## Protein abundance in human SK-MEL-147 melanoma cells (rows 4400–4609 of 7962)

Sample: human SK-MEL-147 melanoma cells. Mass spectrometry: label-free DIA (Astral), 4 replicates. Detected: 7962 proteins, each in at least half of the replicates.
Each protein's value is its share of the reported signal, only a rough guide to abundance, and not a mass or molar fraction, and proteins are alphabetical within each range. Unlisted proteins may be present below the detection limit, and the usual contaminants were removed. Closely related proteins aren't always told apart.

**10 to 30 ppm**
ABHD12 (Lysophosphatidylserine lipase ABHD12); ABLIM3 (Actin-binding LIM protein 3); ADA (Adenosine deaminase); AGPAT1 (1-acyl-sn-glycerol-3-phosphate acyltransferase alpha); AGPAT3 (1-acyl-sn-glycerol-3-phosphate acyltransferase gamma); ALG6 (Dolichyl pyrophosphate Man9GlcNAc2 alpha-1,3-glucosyltransferase); ALG9 (Alpha-1,2-mannosyltransferase ALG9); ANAPC4 (Anaphase-promoting complex subunit 4); APP (Amyloid-beta precursor protein); ARHGAP18 (Rho GTPase-activating protein 18); ARHGEF10 (Rho guanine nucleotide exchange factor 10).
ARHGEF12 (Rho guanine nucleotide exchange factor 12); ARHGEF40 (Rho guanine nucleotide exchange factor 40); ASH2L (Set1/Ash2 histone methyltransferase complex subunit ASH2); ATAD2 (ATPase family AAA domain-containing protein 2); ATG101 (Autophagy-related protein 101); ATG16L1 (Autophagy-related protein 16-1); ATM (Serine-protein kinase ATM); ATRAID (All-trans retinoic acid-induced differentiation factor); AVEN (Cell death regulator Aven); B3GALT6 (Beta-1,3-galactosyltransferase 6); B3GLCT (Beta-1,3-glucosyltransferase).
BAIAP2L1 (BAR/IMD domain-containing adapter protein 2-like 1); BAP1 (Ubiquitin carboxyl-terminal hydrolase BAP1); BOLA1 (BolA-like protein 1); BPTF (Nucleosome-remodeling factor subunit BPTF); BTBD10 (BTB/POZ domain-containing protein 10); C2CD5 (C2 domain-containing protein 5); C5orf22 (UPF0489 protein C5orf22); CACNA2D1 (Voltage-dependent calcium channel subunit alpha-2/delta-1); CACTIN (Splicing factor Cactin); CANT1 (Soluble calcium-activated nucleotidase 1); CASK (Peripheral plasma membrane protein CASK).
CASP4 (Caspase-4); CCDC18 (Coiled-coil domain-containing protein 18); CCNDBP1 (Cyclin-D1-binding protein 1); CCZ1B/CCZ1 (Vacuolar fusion protein CCZ1 homolog B); CD33 (Myeloid cell surface antigen CD33); CDC42EP4 (Cdc42 effector protein 4); CDKAL1 (Threonylcarbamoyladenosine tRNA methylthiotransferase); CHAF1A (Chromatin assembly factor 1 subunit A); CHCHD4 (Mitochondrial intermembrane space import and assembly protein 40); CHD3 (Chromodomain-helicase-DNA-binding protein 3); CLNS1A (Methylosome subunit pICln).
CNOT7 (CCR4-NOT transcription complex subunit 7); COG1 (Conserved oligomeric Golgi complex subunit 1); COG7 (Conserved oligomeric Golgi complex subunit 7); COQ6 (Ubiquinone biosynthesis monooxygenase COQ6, mitochondrial); CTIF (CBP80/20-dependent translation initiation factor); DEGS1 (Sphingolipid delta(4)-desaturase DES1); DENND4A (C-myc promoter-binding protein); DERPC (Decreased expression in renal and prostate cancer protein); DHX34 (Probable ATP-dependent RNA helicase DHX34); DNAJB14 (DnaJ homolog subfamily B member 14); DNAJB4 (DnaJ homolog subfamily B member 4).
DNAJC15 (DnaJ homolog subfamily C member 15); DNAJC6 (Auxilin); DUS2 (tRNA-dihydrouridine(20) synthase [NAD(P)+]-like); ECE1 (Endothelin-converting enzyme 1); EFNA1 (Ephrin-A1); EHBP1L1 (EH domain-binding protein 1-like protein 1); ELL (RNA polymerase II elongation factor ELL); ELP4 (Elongator complex protein 4); EML2 (Echinoderm microtubule-associated protein-like 2); EOGT (EGF domain-specific O-linked N-acetylglucosamine transferase); ERRFI1 (ERBB receptor feedback inhibitor 1).
ETS1 (Protein C-ets-1); EXD2 (Exonuclease 3'-5' domain-containing protein 2); FAHD2A/FAHD2B (Oxaloacetate tautomerase FAHD2A, mitochondrial); FAM120B (Constitutive coactivator of peroxisome proliferator-activated receptor gamma); FAM168A (Protein FAM168A); FBXL6 (F-box/LRR-repeat protein 6); FLAD1 (FAD synthase); FRMD4A (FERM domain-containing protein 4A); GAA (Lysosomal alpha-glucosidase); GAMT (Guanidinoacetate N-methyltransferase); GGA2 (ADP-ribosylation factor-binding protein GGA2).
GOLGA7 (Golgin subfamily A member 7); GPR89A/GPR89B (Golgi pH regulator A); GPSM1 (G-protein-signaling modulator 1); GTPBP6 (Putative GTP-binding protein 6); GTPBP8 (GTP-binding protein 8); HELLS (Lymphoid-specific helicase); HERC1 (Probable E3 ubiquitin-protein ligase HERC1); HERC2 (E3 ubiquitin-protein ligase HERC2); IRS2 (Insulin receptor substrate 2); KIDINS220 (Kinase D-interacting substrate of 220 kDa); KIF13A (Kinesin-like protein KIF13A).
KIF3A (Kinesin-like protein KIF3A); LCMT2 (tRNA wybutosine-synthesizing protein 4); LMAN2L (VIP36-like protein); LRP8 (Low-density lipoprotein receptor-related protein 8); MACROD1 (ADP-ribose glycohydrolase MACROD1); MAP2K7 (Dual specificity mitogen-activated protein kinase kinase 7); MAP3K2 (Mitogen-activated protein kinase kinase kinase 2); MAPRE2 (Microtubule-associated protein RP/EB family member 2); MAPRE3 (Microtubule-associated protein RP/EB family member 3); MARK3 (MAP/microtubule affinity-regulating kinase 3); MBD4 (Methyl-CpG-binding domain protein 4).
MBNL2 (Muscleblind-like protein 2); MED14 (Mediator of RNA polymerase II transcription subunit 14); MED16 (Mediator of RNA polymerase II transcription subunit 16); METTL16 (RNA N(6)-adenosine-methyltransferase METTL16); MGAT1 (Alpha-1,3-mannosyl-glycoprotein 2-beta-N-acetylglucosaminyltransferase); MGAT2 (Alpha-1,6-mannosyl-glycoprotein 2-beta-N-acetylglucosaminyltransferase); MICOS10 (MICOS complex subunit MIC10); MIER1 (Mesoderm induction early response protein 1); MOCOS (Molybdenum cofactor sulfurase); MPHOSPH8 (M-phase phosphoprotein 8); MRM1 (rRNA methyltransferase 1, mitochondrial).
MRPL42 (Large ribosomal subunit protein mL42); MSI2 (RNA-binding protein Musashi homolog 2); MTCL1 (Microtubule cross-linking factor 1); MTMR6 (Phosphatidylinositol-3,5-bisphosphate 3-phosphatase MTMR6); MX2 (Interferon-induced GTP-binding protein Mx2); NADK2 (NAD kinase 2, mitochondrial); NEU1 (Sialidase-1); NFKBIA (NF-kappa-B inhibitor alpha); NFXL1 (NF-X1-type zinc finger protein NFXL1); NIPSNAP3A (Protein NipSnap homolog 3A); NOMO2 (BOS complex subunit NOMO2).
NTAQ1 (Protein N-terminal glutamine amidohydrolase); NUCB2 (Nucleobindin-2); NUFIP1 (FMR1-interacting protein NUFIP1); OPTN (Optineurin); OSTC (Oligosaccharyltransferase complex subunit OSTC); OTUD4 (OTU domain-containing protein 4); OTUD7B (OTU domain-containing protein 7B); PCYOX1L (Prenylcysteine oxidase 1-like); PHF23 (PHD finger protein 23); PHLDB1 (Pleckstrin homology-like domain family B member 1); PIK3C2A (Phosphatidylinositol 4-phosphate 3-kinase C2 domain-containing subunit alpha).
PIKFYVE (1-phosphatidylinositol 3-phosphate 5-kinase); PLAUR (Urokinase plasminogen activator surface receptor); PM20D2 (Xaa-Arg dipeptidase); PNPLA6 (Patatin-like phospholipase domain-containing protein 6); POLR3D (DNA-directed RNA polymerase III subunit RPC4); PPP1R12C (Protein phosphatase 1 regulatory subunit 12C); PPP1R37 (Protein phosphatase 1 regulatory subunit 37); PPT2 (Lysosomal thioesterase PPT2); PRKACG (cAMP-dependent protein kinase catalytic subunit gamma); PSD3 (PH and SEC7 domain-containing protein 3); PSMC3IP (Homologous-pairing protein 2 homolog).
PTCD1 (Pentatricopeptide repeat-containing protein 1, mitochondrial); RAB23 (Ras-related protein Rab-23); RAB31 (Ras-related protein Rab-31); RABEP1 (Rab GTPase-binding effector protein 1); RAD51AP1 (RAD51-associated protein 1); RARS2 (Probable arginine--tRNA ligase, mitochondrial); RELL1 (RELT-like protein 1); RFX1 (MHC class II regulatory factor RFX1); RIOK2 (Serine/threonine-protein kinase RIO2); RNF138 (E3 ubiquitin-protein ligase RNF138); RPP38 (Ribonuclease P protein subunit p38).
RWDD1 (RWD domain-containing protein 1); SAP130 (Histone deacetylase complex subunit SAP130); SATB2 (DNA-binding protein SATB2); SCLY (Selenocysteine lyase); SDR39U1 (Epimerase family protein SDR39U1); SEC22A (Vesicle-trafficking protein SEC22a); SELENOS (Selenoprotein S); SFXN4 (Sideroflexin-4); SHOC2 (Leucine-rich repeat protein SHOC-2); SIPA1L1 (Signal-induced proliferation-associated 1-like protein 1); SIRT2 (NAD-dependent protein deacetylase sirtuin-2).
SLC19A1 (Reduced folate transporter); SLC33A1 (Acetyl-coenzyme A transporter 1); SLC52A2 (Solute carrier family 52, riboflavin transporter, member 2); SMAP2 (Stromal membrane-associated protein 2); SMYD3 (Histone-lysine N-methyltransferase SMYD3); SPAST (Spastin); SPG21 (Maspardin); SRPK2 (SRSF protein kinase 2); STAT2 (Signal transducer and activator of transcription 2); STX10 (Syntaxin-10); SYNE3 (Nesprin-3).
TASOR (Protein TASOR); TBC1D25 (TBC1 domain family member 25); TBC1D4 (TBC1 domain family member 4); TCF25 (Ribosome quality control complex subunit TCF25); TFAP2C (Transcription factor AP-2 gamma); TIMELESS (Protein timeless homolog); TLE4/TLE1 (Transducin-like enhancer protein 4); TM7SF3 (Transmembrane 7 superfamily member 3); TMEM209 (Transmembrane protein 209); TMEM30A (Cell cycle control protein 50A); TMEM38B (Trimeric intracellular cation channel type B).
TMTC3 (Protein O-mannosyl-transferase TMTC3); TMUB1 (Transmembrane and ubiquitin-like domain-containing protein 1); TOX4 (TOX high mobility group box family member 4); TPRKB (EKC/KEOPS complex subunit TPRKB); TRADD (Tumor necrosis factor receptor type 1-associated DEATH domain protein); TRAPPC6B (Trafficking protein particle complex subunit 6B); TRRAP (Transformation/transcription domain-associated protein); TSEN15 (tRNA-splicing endonuclease subunit Sen15); TTK (Dual specificity protein kinase TTK); TUBGCP4 (Gamma-tubulin complex component 4); UBE2J1 (Ubiquitin-conjugating enzyme E2 J1).
UBR2 (E3 ubiquitin-protein ligase UBR2); URM1 (Ubiquitin-related modifier 1); USF2 (Upstream stimulatory factor 2); WDR81 (WD repeat-containing protein 81); YBEY (Endoribonuclease YbeY); ZBTB8OS (Protein archease); ZC3HC1 (Zinc finger C3HC-type protein 1); ZHX3 (Zinc fingers and homeoboxes protein 3); ZMYM3 (Zinc finger MYM-type protein 3); ZNF22 (Zinc finger protein 22); ZNF24 (Zinc finger protein 24).
ZNF574 (Zinc finger protein 574).